# Cyp2a2 Cytochrome P450 2A2 in Rattus norvegicus

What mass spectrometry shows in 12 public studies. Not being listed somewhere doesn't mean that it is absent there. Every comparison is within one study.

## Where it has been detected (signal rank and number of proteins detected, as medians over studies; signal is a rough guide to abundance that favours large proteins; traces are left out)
* liver | #1100 of 3000 (10 studies, middle half 770 to 1200)
* primary hepatocytes | #1000 of 2200 (1 study)

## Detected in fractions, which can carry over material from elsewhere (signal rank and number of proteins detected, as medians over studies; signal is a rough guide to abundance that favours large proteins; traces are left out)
* liver, microsomes | #67 of 5400 (1 study)

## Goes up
* liver of rats; ZSF1 obese HFpEF vs WKY control: 2.2× (n=5)

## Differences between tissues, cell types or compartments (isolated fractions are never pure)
* Rattus norvegicus; brain vs liver: quantified only in liver (n=3)
* Rattus norvegicus; kidney vs liver: quantified only in liver (n=3)
* Rattus norvegicus; testis vs liver: quantified only in liver (n=3)